LOC100306295 (Glutathione peroxidase) in Glycine max

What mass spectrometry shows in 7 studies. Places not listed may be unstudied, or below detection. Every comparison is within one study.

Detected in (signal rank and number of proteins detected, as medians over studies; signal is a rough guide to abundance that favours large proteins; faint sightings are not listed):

- tofu; rank 250 of 1300 (1 study)
- root; rank 630 of 5500 (1 study)
- radicle; rank 480 of 3100 (1 study)
- seed; rank 550 of 3500 (1 study)
- alternative protein food; rank 670 of 4300 (1 study)
- tempeh (microbial community with Glycine max); rank 440 of 1100 (1 study)
- miso (microbial community with Glycine max); rank 490 of 1200 (1 study)
- leaf; rank 560 of 1400 (2 studies, 470 to 660)
- leaf (Glycine max with Tetranychus urticae); rank 540 of 840 (1 study)